TG 16:1_18:1_17:1

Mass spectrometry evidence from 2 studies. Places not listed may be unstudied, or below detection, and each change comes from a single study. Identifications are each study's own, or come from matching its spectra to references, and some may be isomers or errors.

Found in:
blood plasma (Homo sapiens)  1 study
lung (Mus musculus)  1 study
lung (Mus musculus with Mycobacterium tuberculosis)  1 study

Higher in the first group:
blood plasma of adult human donors | Alport syndrome vs healthy control | 1.6-fold (n=20)
blood plasma of adult human donors | diabetic kidney disease vs healthy control | 1.7-fold (n=15)

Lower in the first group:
lung of adult female BALB/c mice | 12 weeks after Mycobacterium tuberculosis infection vs uninfected | 1.8-fold (n=5)